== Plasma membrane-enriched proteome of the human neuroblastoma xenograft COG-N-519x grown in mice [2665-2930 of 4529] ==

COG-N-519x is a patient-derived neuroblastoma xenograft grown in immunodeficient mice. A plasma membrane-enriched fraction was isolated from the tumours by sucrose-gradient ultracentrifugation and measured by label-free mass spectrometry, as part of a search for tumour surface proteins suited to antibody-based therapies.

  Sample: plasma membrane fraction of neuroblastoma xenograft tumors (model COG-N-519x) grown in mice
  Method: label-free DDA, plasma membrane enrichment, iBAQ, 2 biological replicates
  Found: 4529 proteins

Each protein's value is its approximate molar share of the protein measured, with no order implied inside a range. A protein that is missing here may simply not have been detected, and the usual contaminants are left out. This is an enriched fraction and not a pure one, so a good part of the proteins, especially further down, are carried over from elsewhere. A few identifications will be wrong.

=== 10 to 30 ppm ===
  ATP-binding cassette sub-family F member 2 (ABCF2) [Q9UG63]
  ATP-binding cassette sub-family F member 3 (ABCF3) [Q9NUQ8]
  Abl interactor 1 (ABI1) [Q8IZP0]  known location: cytoplasm and nucleus
  Long-chain-fatty-acid--CoA ligase 4 (ACSL4) [O60488]  known location: mitochondrion and peroxisome
  Disintegrin and metalloproteinase domain-containing protein 22 (ADAM22) [Q9P0K1]  known location: cell membrane and cell projection
  Proline-rich AKT1 substrate 1 (AKT1S1) [Q96B36]  known location: cytoplasm and cytosol
  Aldehyde dehydrogenase family 16 member A1 (ALDH16A1) [Q8IZ83]
  AP-1 complex-associated regulatory protein (AP1AR) [Q63HQ0]  known location: Golgi and late endosome
  AP-3 complex subunit sigma-1 (AP3S1) [Q92572]  known location: Golgi and cytoplasmic vesicle membrane
  Histone chaperone ASF1B (ASF1B) [Q9NVP2]  known location: nucleus and cytoplasm
  Tether containing UBX domain for GLUT4 (ASPSCR1) [Q9BZE9]  known location: endomembrane system and endoplasmic reticulum
  Cysteine protease ATG4B (ATG4B) [Q9Y4P1]  known location: cytoplasm and cytosol
  Beta-1,3-galactosyltransferase 6 (B3GALT6) [Q96L58]  known location: Golgi
  Breast cancer anti-estrogen resistance protein 1 (BCAR1) [P56945]  known location: cell junction and focal adhesion
  Lys-63-specific deubiquitinase BRCC36 (BRCC3) [P46736]  known location: nucleus and cytoplasm
  BTB/POZ domain-containing protein 17 (BTBD17) [A6NE02]  known location: secreted
  Protein BUD31 homolog (BUD31) [P41223]  known location: nucleus
  Bystin (BYSL) [Q13895]  known location: cytoplasm and nucleus
  Glycoprotein-N-acetylgalactosamine 3-beta-galactosyltransferase 1 (C1GALT1) [Q9NS00]  known location: membrane
  Uncharacterized protein C1orf226 (C1orf226) [A1L170]
  Voltage-dependent L-type calcium channel subunit beta-1 (CACNB1) [Q02641]  known location: cell membrane and sarcolemma
  Calcium/calmodulin-dependent protein kinase type 1D (CAMK1D) [Q8IU85]  known location: cytoplasm and nucleus
  Soluble calcium-activated nucleotidase 1 (CANT1) [Q8WVQ1]  known location: endoplasmic reticulum and Golgi
  Calpain-2 catalytic subunit (CAPN2) [P17655]  known location: cytoplasm and cell membrane
  Catalase (CAT) [P04040]  known location: peroxisome
  Chromobox protein homolog 5 (CBX5) [P45973]  known location: nucleus and chromosome
  Chromobox protein homolog 8 (CBX8) [Q9HC52]  known location: nucleus
  Endosialin (CD248) [Q9HCU0]  known location: membrane
  CD63 antigen (CD63) [P08962]  known location: cell membrane and lysosome
  Cdc42 effector protein 4 (CDC42EP4) [Q9H3Q1]  known location: endomembrane system and cytoplasm
  Cyclin-dependent kinase 4 (CDK4) [P11802]  known location: cytoplasm and nucleus
  Centrosomal protein of 170 kDa (CEP170) [Q5SW79]  known location: cytoplasm and cytoskeleton
  Cilia- and flagella-associated protein 20 (CFAP20) [Q9Y6A4]  known location: nucleus and cytoplasm
  Charged multivesicular body protein 7 (CHMP7) [Q8WUX9]  known location: cytoplasm and nucleus
  Muscarinic acetylcholine receptor M1 (CHRM1) [P11229]  known location: cell membrane and postsynaptic cell membrane
  H(+)/Cl(-) exchange transporter 6 (CLCN6) [P51797]  known location: late endosome membrane
  ATP-dependent Clp protease proteolytic subunit, mitochondrial (CLPP) [Q16740]  known location: mitochondrion
  Protein CMSS1 (CMSS1) [Q9BQ75]
  Metal transporter CNNM4 (CNNM4) [Q6P4Q7]  known location: cell membrane
  CCR4-NOT transcription complex subunit 2 (CNOT2) [Q9NZN8]  known location: cytoplasm and nucleus
  Contactin-associated protein 1 (CNTNAP1) [P78357]  known location: membrane and cell junction
  Cytochrome c oxidase assembly factor 7 (COA7) [Q96BR5]  known location: mitochondrion
  NADPH-dependent 3-demethoxyubiquinone 3-hydroxylase, mitochondrial (COQ7) [Q99807]  known location: mitochondrion and nucleus
  Coronin-1A (CORO1A) [P31146]  known location: cytoplasm and cytoskeleton
  Ceruloplasmin (CP) [P00450]  known location: secreted
  Cleavage and polyadenylation specificity factor subunit 3 (CPSF3) [Q9UKF6]  known location: nucleus
  Cold shock domain-containing protein E1 (CSDE1) [O75534]  known location: cytoplasm and stress granule
  Casein kinase I isoform epsilon (CSNK1E) [P49674]  known location: cytoplasm and nucleus
  Lysosomal protective protein (CTSA) [P10619]  known location: lysosome
  Cytochrome P450 20A1 (CYP20A1) [Q6UW02]  known location: membrane
  CXXC motif containing zinc binding protein (CZIB) [Q9NWV4]
  Death domain-associated protein 6 (DAXX) [Q9UER7]  known location: cytoplasm and nucleus
  DDB1- and CUL4-associated factor 7 (DCAF7) [P61962]  known location: cytoplasm and nucleus
  mRNA-decapping enzyme 1A (DCP1A) [Q9NPI6]  known location: cytoplasm and p-body
  Dynactin subunit 4 (DCTN4) [Q9UJW0]  known location: cytoplasm and cytoskeleton
  ATP-dependent RNA helicase DDX42 (DDX42) [Q86XP3]  known location: cytoplasm and nucleus
  Probable ATP-dependent RNA helicase DDX49 (DDX49) [Q9Y6V7]  known location: nucleus and nucleolus
  Integral membrane protein DGCR2/IDD (DGCR2) [P98153]  known location: membrane
  Dehydrogenase/reductase SDR family member 13 (DHRS13) [Q6UX07]  known location: secreted
  Dimethyladenosine transferase (DIMT1) [Q9UNQ2]  known location: nucleus and nucleoplasm
  Dihydrolipoyllysine-residue acetyltransferase component of pyruvate dehydrogenase complex, mitochondrial (DLAT) [P10515]  known location: mitochondrion
  DnaJ homolog subfamily A member 3, mitochondrial (DNAJA3) [Q96EY1]  known location: mitochondrion and cytoplasm
  Protein dpy-30 homolog (DPY30) [Q9C005]  known location: nucleus and Golgi
  Enoyl-CoA hydratase, mitochondrial (ECHS1) [P30084]  known location: mitochondrion
  Enhancer of mRNA-decapping protein 3 (EDC3) [Q96F86]  known location: cytoplasm and p-body
  EH domain-containing protein 2 (EHD2) [Q9NZN4]  known location: cell membrane and membrane
  Interferon-induced, double-stranded RNA-activated protein kinase (EIF2AK2) [P19525]  known location: cytoplasm and nucleus
  Translation initiation factor eIF2B subunit gamma (EIF2B3) [Q9NR50]  known location: cytoplasm and cytosol
  Eukaryotic translation initiation factor 4E type 2 (EIF4E2) [O60573]  known location: cytoplasm and p-body
  ELAV-like protein 2 (ELAVL2) [Q12926]
  Enolase-phosphatase E1 (ENOPH1) [Q9UHY7]  known location: cytoplasm and nucleus
  Band 4.1-like protein 1 (EPB41L1) [Q9H4G0]  known location: cytoplasm and cytoskeleton
  Band 4.1-like protein 2 (EPB41L2) [O43491]  known location: cytoplasm and cytoskeleton
  Endoplasmic reticulum-Golgi intermediate compartment protein 2 (ERGIC2) [Q96RQ1]  known location: endoplasmic reticulum and Golgi
  Electron transfer flavoprotein subunit alpha, mitochondrial (ETFA) [P13804]  known location: mitochondrion
  Exocyst complex component 5 (EXOC5) [O00471]  known location: cytoplasm and midbody
  Exosome complex component RRP4 (EXOSC2) [Q13868]  known location: cytoplasm and nucleus
  Exosome complex component RRP43 (EXOSC8) [Q96B26]  known location: cytoplasm and nucleus
  Protein FAM114A2 (FAM114A2) [Q9NRY5]
  Protein FAM50A (FAM50A) [Q14320]  known location: nucleus
  Protein FAM91A1 (FAM91A1) [Q658Y4]  known location: Golgi and cytoplasmic vesicle
  Protein FAM98A (FAM98A) [Q8NCA5]
  F-box only protein 21 (FBXO21) [O94952]
  FGFR1 oncogene partner 2 (FGFR1OP2) [Q9NVK5]  known location: cytoplasm
  Peptidyl-prolyl cis-trans isomerase FKBP9 (FKBP9) [O95302]  known location: endoplasmic reticulum
  Forkhead box protein K1 (FOXK1) [P85037]  known location: nucleus and cytoplasm
  Glucose-6-phosphate 1-dehydrogenase (G6PD) [P11413]  known location: cytoplasm and cytosol
  Golgi-specific brefeldin A-resistance guanine nucleotide exchange factor 1 (GBF1) [Q92538]  known location: Golgi and endoplasmic reticulum
  Glutathione hydrolase 7 (GGT7) [Q9UJ14]  known location: membrane
  N-acetylglucosamine-1-phosphotransferase subunit gamma (GNPTG) [Q9UJJ9]  known location: secreted and Golgi
  Golgi reassembly-stacking protein 2 (GORASP2) [Q9H8Y8]  known location: Golgi and endoplasmic reticulum
  Glypican-1 (GPC1) [P35052]  known location: cell membrane and endosome
  Gephyrin (GPHN) [Q9NQX3]  known location: postsynaptic cell membrane and cell membrane
  G protein-coupled receptor kinase 6 (GRK6) [P43250]  known location: membrane
  GrpE protein homolog 1, mitochondrial (GRPEL1) [Q9HAV7]  known location: mitochondrion
  Glycogen synthase kinase-3 alpha (GSK3A) [P49840]
  General transcription factor 3C polypeptide 4 (GTF3C4) [Q9UKN8]  known location: nucleus
  Glucoside xylosyltransferase 1 (GXYLT1) [Q4G148]  known location: membrane
  HBS1-like protein (HBS1L) [Q9Y450]  known location: cytoplasm
  Hepatoma-derived growth factor-related protein 2 (HDGFL2) [Q7Z4V5]  known location: nucleus and cytoplasm
  Adenosine 5'-monophosphoramidase HINT2 (HINT2) [Q9BX68]  known location: mitochondrion
  Heterogeneous nuclear ribonucleoprotein A/B (HNRNPAB) [Q99729]  known location: nucleus and cytoplasm
  Heterogeneous nuclear ribonucleoprotein F (HNRNPF) [P52597]  known location: nucleus and nucleoplasm
  Histone PARylation factor 1 (HPF1) [Q9NWY4]  known location: chromosome and nucleus
  Isocitrate dehydrogenase [NADP] cytoplasmic (IDH1) [O75874]  known location: cytoplasm and cytosol
  Isocitrate dehydrogenase [NAD] subunit beta, mitochondrial (IDH3B) [O43837]  known location: mitochondrion
  Interferon-induced protein with tetratricopeptide repeats 5 (IFIT5) [Q13325]  known location: cell projection and ruffle membrane
  ATP-sensitive inward rectifier potassium channel 8 (KCNJ8) [Q15842]  known location: membrane
  Potassium voltage-gated channel subfamily KQT member 5 (KCNQ5) [Q9NR82]  known location: cell membrane
  3-ketodihydrosphingosine reductase (KDSR) [Q06136]  known location: endoplasmic reticulum
  Kinesin-like protein KIF2A (KIF2A) [O00139]  known location: cytoplasm and cytoskeleton
  Kinesin light chain 4 (KLC4) [Q9NSK0]  known location: cytoplasm and cytoskeleton
  Importin subunit alpha-5 (KPNA1) [P52294]  known location: cytoplasm and nucleus
  EKC/KEOPS complex subunit LAGE3 (LAGE3) [Q14657]  known location: cytoplasm and nucleus
  Laminin subunit gamma-1 (LAMC1) [P11047]  known location: secreted and extracellular space
  Galectin-8 (LGALS8) [O00214]  known location: cytoplasmic vesicle and cytoplasm
  DNA ligase 3 (LIG3) [P49916]  known location: mitochondrion and nucleus
  Leucine-rich repeat and calponin homology domain-containing protein 4 (LRCH4) [O75427]  known location: cell membrane
  Volume-regulated anion channel subunit LRRC8D (LRRC8D) [Q7L1W4]  known location: cell membrane and endoplasmic reticulum
  U6 snRNA-associated Sm-like protein LSm1 (LSM1) [O15116]  known location: cytoplasm and p-body
  Protein LZIC (LZIC) [Q8WZA0]
  Core histone macro-H2A.2 (MACROH2A2) [Q9P0M6]  known location: nucleus and chromosome
  m-AAA protease-interacting protein 1, mitochondrial (MAIP1) [Q8WWC4]  known location: mitochondrion
  Glycoprotein endo-alpha-1,2-mannosidase-like protein (MANEAL) [Q5VSG8]  known location: Golgi
  Microtubule-associated protein 1S (MAP1S) [Q66K74]  known location: nucleus and cytoplasm
  Microtubule-associated protein 2 (MAP2) [P11137]  known location: cytoplasm and cytoskeleton
  Dual specificity mitogen-activated protein kinase kinase 6 (MAP2K6) [P52564]  known location: nucleus and cytoplasm
  Mapk-regulated corepressor-interacting protein 1 (MCRIP1) [C9JLW8]  known location: nucleus and cytoplasm
  Calcium uniporter protein, mitochondrial (MCU) [Q8NE86]  known location: mitochondrion
  UNC93-like protein MFSD11 (MFSD11) [O43934]  known location: membrane
  Sodium-dependent glucose transporter 1 (MFSD4B) [Q5TF39]  known location: apical cell membrane
  E3 ubiquitin-protein ligase MGRN1 (MGRN1) [O60291]  known location: early endosome and cytoplasm
  Melanoma inhibitory activity protein 2 (MIA2) [Q96PC5]  known location: endoplasmic reticulum
  Protein MMP24OS (MMP24OS) [A0A0U1RRL7]
  Large ribosomal subunit protein uL30m (MRPL30) [Q8TCC3]  known location: mitochondrion
  Large ribosomal subunit protein mL40 (MRPL40) [Q9NQ50]  known location: mitochondrion
  Large ribosomal subunit protein mL55 (MRPL55) [Q7Z7F7]  known location: mitochondrion
  Large ribosomal subunit protein mL62 (MRPL58) [Q14197]  known location: mitochondrion
  Small ribosomal subunit protein uS7m (MRPS7) [Q9Y2R9]  known location: mitochondrion
  Serine/threonine-protein kinase mTOR (MTOR) [P42345]  known location: lysosome and endoplasmic reticulum
  Exosome RNA helicase MTR4 (MTREX) [P42285]  known location: nucleus and nucleoplasm
  Metaxin-3 (MTX3) [Q5HYI7]  known location: mitochondrion
  Myeloid differentiation primary response protein MyD88 (MYD88) [Q99836]  known location: cytoplasm and nucleus
  Unconventional myosin-Id (MYO1D) [O94832]  known location: cytoplasm and perikaryon
  Beta-soluble NSF attachment protein (NAPB) [Q9H115]  known location: membrane
  Negative elongation factor E (NELFE) [P18615]  known location: nucleus and chromosome
  Nestin (NES) [P48681]
  Sialidase-1 (NEU1) [Q99519]  known location: lysosome and cell membrane
  Sialidase-3 (NEU3) [Q9UQ49]  known location: cell membrane and membrane
  Non-homologous end-joining factor 1 (NHEJ1) [Q9H9Q4]  known location: nucleus and chromosome
  Polynucleotide 5'-hydroxyl-kinase NOL9 (NOL9) [Q5SY16]  known location: nucleus and nucleolus
  Nucleolar protein 56 (NOP56) [O00567]  known location: nucleus and nucleolus
  RNA cytosine C(5)-methyltransferase NSUN2 (NSUN2) [Q08J23]  known location: nucleus and nucleolus
  Nucleoporin NUP188 (NUP188) [Q5SRE5]  known location: nucleus and nuclear pore complex
  Nuclear RNA export factor 1 (NXF1) [Q9UBU9]  known location: nucleus and nucleoplasm
  NTF2-related export protein 1 (NXT1) [Q9UKK6]  known location: nucleus and cytoplasm
  Poly(A) polymerase alpha (PAPOLA) [P51003]  known location: cytoplasm and nucleus
  Beta-parvin (PARVB) [Q9HBI1]  known location: cell junction and focal adhesion
  Protein PBDC1 (PBDC1) [Q9BVG4]
  Poly(rC)-binding protein 3 (PCBP3) [P57721]  known location: cytoplasm
  Pericentriolar material 1 protein (PCM1) [Q15154]  known location: cytoplasm and cytoskeleton
  Programmed cell death protein 6 (PDCD6) [O75340]  known location: endoplasmic reticulum and cytoplasmic vesicle
  Pyruvate dehydrogenase protein X component, mitochondrial (PDHX) [O00330]  known location: mitochondrion
  Sister chromatid cohesion protein PDS5 homolog A (PDS5A) [Q29RF7]  known location: nucleus
  Chronophin (PDXP) [Q96GD0]  known location: cytoplasm and cytosol
  Pescadillo homolog (PES1) [O00541]  known location: nucleus and nucleolus
  Phosphoribosylformylglycinamidine synthase (PFAS) [O15067]  known location: cytoplasm
  PHD finger protein 6 (PHF6) [Q8IWS0]  known location: nucleus and nucleolus
  Phosphatidylinositol 5-phosphate 4-kinase type-2 beta (PIP4K2B) [P78356]  known location: endoplasmic reticulum and cell membrane
  Membrane-associated tyrosine- and threonine-specific cdc2-inhibitory kinase (PKMYT1) [Q99640]  known location: endoplasmic reticulum and Golgi
  Phospholipase A-2-activating protein (PLAA) [Q9Y263]  known location: nucleus and cytoplasm
  Pleckstrin homology domain-containing family A member 6 (PLEKHA6) [Q9Y2H5]
  Perilipin-2 (PLIN2) [Q99541]  known location: membrane and lipid droplet
  Perilipin-3 (PLIN3) [O60664]  known location: lipid droplet and endosome membrane
  Protein O-glucosyltransferase 1 (POGLUT1) [Q8NBL1]  known location: endoplasmic reticulum
  DNA-directed RNA polymerase, mitochondrial (POLRMT) [O00411]  known location: mitochondrion
  Nuclear envelope pore membrane protein POM 121 (POM121) [Q96HA1]  known location: nucleus and nuclear pore complex
  Protein phosphatase 1A (PPM1A) [P35813]  known location: nucleus and cytoplasm
  Protein phosphatase 1E (PPM1E) [Q8WY54]  known location: nucleus and cytoplasm
  Serine/threonine-protein phosphatase 2A catalytic subunit beta isoform (PPP2CB) [P62714]  known location: cytoplasm and nucleus
  Serine/threonine-protein phosphatase 2A 65 kDa regulatory subunit A beta isoform (PPP2R1B) [P30154]
  Polyglutamine-binding protein 1 (PQBP1) [O60828]  known location: nucleus and cytoplasmic granule
  DNA primase small subunit (PRIM1) [P49642]
  Serine/threonine-protein kinase D2 (PRKD2) [Q9BZL6]  known location: cytoplasm and cell membrane
  Peripherin (PRPH) [P41219]  known location: cytoplasm and cytoskeleton
  Proline-rich transmembrane protein 4 (PRRT4) [C9JH25]  known location: membrane
  Pseudouridylate synthase 7 homolog (PUS7) [Q96PZ0]  known location: nucleus
  Periodic tryptophan protein 1 homolog (PWP1) [Q13610]  known location: nucleus and nucleolus
  Pyrroline-5-carboxylate reductase 2 (PYCR2) [Q96C36]  known location: cytoplasm and mitochondrion
  Partner of Y14 and mago (PYM1) [Q9BRP8]  known location: cytoplasm and nucleus
  UV excision repair protein RAD23 homolog A (RAD23A) [P54725]  known location: nucleus
  RNA-binding protein Raly (RALY) [Q9UKM9]  known location: nucleus
  Rap1 GTPase-activating protein 2 (RAP1GAP2) [Q684P5]  known location: cytoplasm and perinuclear region
  Recombining binding protein suppressor of hairless (RBPJ) [Q06330]  known location: nucleus and cytoplasm
  Reticulocalbin-3 (RCN3) [Q96D15]  known location: endoplasmic reticulum
  Reversion-inducing cysteine-rich protein with Kazal motifs (RECK) [O95980]  known location: cell membrane
  ATP-dependent DNA helicase Q1 (RECQL) [P46063]  known location: nucleus
  RalBP1-associated Eps domain-containing protein 1 (REPS1) [Q96D71]  known location: membrane and clathrin-coated pit
  Replication factor C subunit 4 (RFC4) [P35249]  known location: nucleus
  Replication factor C subunit 5 (RFC5) [P40937]  known location: nucleus
  Regulator of G-protein signaling 19 (RGS19) [P49795]  known location: membrane
  E3 ubiquitin-protein ligase RNF114 (RNF114) [Q9Y508]  known location: cytoplasm and nucleus
  E3 ubiquitin-protein ligase RNF167 (RNF167) [Q9H6Y7]  known location: lysosome and endosome membrane
  E3 ubiquitin-protein ligase RNF170 (RNF170) [Q96K19]  known location: endoplasmic reticulum
  E3 ubiquitin-protein ligase RNFT2 (RNFT2) [Q96EX2]  known location: membrane
  Ribosomal protein uL30-like (RPL7L1) [Q6DKI1]
  Ribosomal RNA processing protein 1 homolog A (RRP1) [P56182]  known location: nucleus and nucleolus
  RUN domain-containing protein 3A (RUNDC3A) [Q59EK9]
  SAP30-binding protein (SAP30BP) [Q9UHR5]  known location: nucleus
  SAP domain-containing ribonucleoprotein (SARNP) [P82979]  known location: nucleus
  U4/U6.U5 tri-snRNP-associated protein 1 (SART1) [O43290]  known location: nucleus
  SCY1-like protein 2 (SCYL2) [Q6P3W7]  known location: cytoplasmic vesicle and clathrin-coated vesicle
  Selenoprotein S (SELENOS) [Q9BQE4]  known location: endoplasmic reticulum and cytoplasm
  Semaphorin-4D (SEMA4D) [Q92854]  known location: cell membrane
  Splicing factor 3A subunit 2 (SF3A2) [Q15428]  known location: nucleus
  Splicing factor 3B subunit 2 (SF3B2) [Q13435]  known location: nucleus
  Splicing factor 3B subunit 4 (SF3B4) [Q15427]  known location: nucleus
  SH3 domain-binding glutamic acid-rich-like protein 2 (SH3BGRL2) [Q9UJC5]  known location: nucleus
  SH2 domain-containing adapter protein D (SHD) [Q96IW2]
  SID1 transmembrane family member 2 (SIDT2) [Q8NBJ9]  known location: lysosome and cell membrane
  Mitochondrial S-adenosylmethionine carrier protein (SLC25A26) [Q70HW3]  known location: mitochondrion
  Zinc transporter 6 (SLC30A6) [Q6NXT4]  known location: Golgi
  Sodium-coupled neutral amino acid transporter 7 (SLC38A7) [Q9NVC3]  known location: lysosome and cell projection
  Sodium-dependent noradrenaline transporter (SLC6A2) [P23975]  known location: cell membrane and cell projection
  Sodium/hydrogen exchanger 1 (SLC9A1) [P19634]  known location: cell membrane and basolateral cell membrane
  SWI/SNF-related matrix-associated actin-dependent regulator of chromatin subfamily A containing DEAD/H box 1 (SMARCAD1) [Q9H4L7]  known location: nucleus and chromosome
  SWI/SNF complex subunit SMARCC2 (SMARCC2) [Q8TAQ2]  known location: nucleus
  Sphingomyelin phosphodiesterase 4 (SMPD4) [Q9NXE4]  known location: endoplasmic reticulum and Golgi
  Synaptosomal-associated protein 47 (SNAP47) [Q5SQN1]  known location: endomembrane system and cytoplasm
  Small nuclear ribonucleoprotein-associated protein N (SNRPN/SNRPB) [P63162]  known location: nucleus
  Serrate RNA effector molecule homolog (SRRT) [Q9BXP5]  known location: nucleus and nucleoplasm
  Signal transducing adapter molecule 2 (STAM2) [O75886]  known location: cytoplasm and early endosome membrane
  Signal transducer and activator of transcription 1-alpha/beta (STAT1) [P42224]  known location: cytoplasm and nucleus
  Serine/threonine-protein kinase 11-interacting protein (STK11IP) [Q8N1F8]  known location: cytoplasm
  Syntaxin-3 (STX3) [Q13277]  known location: apical cell membrane and nucleus
  TBC1 domain family member 15 (TBC1D15) [Q8TC07]  known location: cytoplasm
  Testis-expressed protein 264 (TEX264) [Q9Y6I9]  known location: endoplasmic reticulum and cytoplasmic vesicle
  Transmembrane protein 131-like (TMEM131L) [A2VDJ0]  known location: cell membrane and cytoplasm
  Transmembrane protein 163 (TMEM163) [Q8TC26]  known location: cytoplasmic vesicle and secretory vesicle
  Transmembrane protein 39B (TMEM39B) [Q9GZU3]  known location: endoplasmic reticulum
  Transmembrane protein 94 (TMEM94) [Q12767]  known location: endoplasmic reticulum
  Protein-tyrosine sulfotransferase 1 (TPST1) [O60507]  known location: Golgi
  Translocating chain-associated membrane protein 1 (TRAM1) [Q15629]  known location: endoplasmic reticulum
  Trafficking protein particle complex subunit 2-like protein (TRAPPC2L) [Q9UL33]  known location: cytoplasm and perinuclear region
  Telomerase RNA component interacting RNase (TRIR) [Q9BQ61]
  Tetraspanin-18 (TSPAN18) [Q96SJ8]  known location: membrane
  Protein tweety homolog 3 (TTYH3) [Q9C0H2]  known location: cell membrane
  Gamma-tubulin complex component 2 (TUBGCP2) [Q9BSJ2]  known location: cytoplasm and cytoskeleton
  Gamma-tubulin complex component 3 (TUBGCP3) [Q96CW5]  known location: cytoplasm and cytoskeleton
  Dolichyl-diphosphooligosaccharide--protein glycosyltransferase subunit TUSC3 (TUSC3) [Q13454]  known location: endoplasmic reticulum
  Ubiquitin-conjugating enzyme E2 J1 (UBE2J1) [Q9Y385]  known location: endoplasmic reticulum
  Ubiquitin-conjugating enzyme E2 J2 (UBE2J2) [Q8N2K1]  known location: endoplasmic reticulum
  Ubiquitin-conjugating enzyme E2 Q1 (UBE2Q1) [Q7Z7E8]  known location: nucleus and cell projection
  Ubiquitin-conjugating enzyme E2 S (UBE2S) [Q16763]
  Ubiquitin-conjugating enzyme E2 Z (UBE2Z) [Q9H832]  known location: cytoplasm and nucleus
  Ubiquitin carboxyl-terminal hydrolase isozyme L3 (UCHL3) [P15374]  known location: cytoplasm
  Ceramide glucosyltransferase (UGCG) [Q16739]  known location: Golgi
  Vesicle transport protein USE1 (USE1) [Q9NZ43]  known location: endoplasmic reticulum
  Ubiquitin carboxyl-terminal hydrolase 9X (USP9X) [Q93008]  known location: cytoplasm and cytosol
  Vacuolar protein sorting-associated protein 33A (VPS33A) [Q96AX1]  known location: cytoplasmic vesicle and late endosome membrane
  V-set and transmembrane domain-containing protein 2-like protein (VSTM2L) [Q96N03]
  Actin-binding protein WASF2 (WASF2) [Q9Y6W5]  known location: cytoplasm and cytoskeleton
  ATPase WRNIP1 (WRNIP1) [Q96S55]  known location: nucleus and cytoplasm
  Zinc finger protein 428 (ZNF428) [Q96B54]
  Zinc finger protein 512 (ZNF512) [Q96ME7]  known location: nucleus
  Zinc finger protein ZPR1 (ZPR1) [O75312]  known location: nucleus and nucleolus